bamE – Outer membrane protein assembly factor BamE, Pseudomonas aeruginosa

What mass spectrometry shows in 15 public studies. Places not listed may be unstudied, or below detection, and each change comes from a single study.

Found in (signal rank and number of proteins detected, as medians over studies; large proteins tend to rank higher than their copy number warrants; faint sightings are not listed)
- intracellular in epithelial cells (Pseudomonas aeruginosa with Homo sapiens)  #500 of 4200 (1 study)
- cultured cells (Pseudomonas aeruginosa with Pseudomonas phage WCHPA-P1)  #650 of 3400 (1 study)
- cultured cells  #900 of 2800 (11 studies, middle half 670 to 1100)
- cultured cells (Pseudomonas aeruginosa with Pseudomonas phage phiKZ)  #1100 of 3000 (2 studies, 960 to 1200)

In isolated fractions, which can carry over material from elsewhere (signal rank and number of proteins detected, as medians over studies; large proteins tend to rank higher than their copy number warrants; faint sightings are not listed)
- cultured cells, membranes  #95 of 430 (1 study)
- cultured cells, extracellular vesicles  #500 of 1800 (1 study)

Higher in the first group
- carbenicillin (4 h) vs untreated 4 h control — Pseudomonas aeruginosa clinical isolate LESB58 grown in cation-adjusted Mueller-Hinton broth — 1.6-fold (n=4)

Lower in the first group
- hydrogen peroxide (2 h) vs untreated 2 h control — Pseudomonas aeruginosa clinical isolate LESB58 grown in cation-adjusted Mueller-Hinton broth — 2.1-fold (n=4)
- 10 µM D3 vs DMSO — Pseudomonas aeruginosa PAO1 cells — 2.2-fold (n=4)